Rattus norvegicus Imp4 (U3 small nucleolar ribonucleoprotein protein IMP4)

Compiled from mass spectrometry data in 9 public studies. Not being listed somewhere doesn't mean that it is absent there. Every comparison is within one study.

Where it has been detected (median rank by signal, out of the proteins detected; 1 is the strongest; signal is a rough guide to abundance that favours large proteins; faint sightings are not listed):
* heart primordium: no. 1700 of 7200 (1 study)
* primitive heart tube: no. 2300 of 7100 (1 study)
* INS-1 832/13 cells: no. 1800 of 3200 (1 study)
* R28 cells: no. 2800 of 4200 (1 study)
* INS-1 cells: no. 3300 of 5000 (1 study)
* bone marrow mesenchymal stromal cells: no. 4600 of 7300 (1 study)
* INS-1E cells: no. 6300 of 10000 (1 study)

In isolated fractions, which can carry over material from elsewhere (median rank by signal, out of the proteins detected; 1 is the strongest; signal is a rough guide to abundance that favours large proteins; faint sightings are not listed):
* spermatids, manchette: no. 470 of 1700 (1 study)
* INS-1E cells, nucleus: no. 1800 of 9300 (1 study)

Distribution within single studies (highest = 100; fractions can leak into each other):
* fractions of INS-1E cells: nucleus 100, membranes 10, whole 8

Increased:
* colonic epithelial cells isolated from male Wistar Munich rats; bile acid diet (1% w/w, 10 days) vs control diet: 1.5x (n=5)
* rat alveolar macrophage NR8383 cells; iE-DAP with CDX vs iE-DAP alone: 1.7x (n=4)

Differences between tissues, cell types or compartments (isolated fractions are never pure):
* Rattus norvegicus INS-1E cells; nucleus vs total lysate: 12x higher (n=3)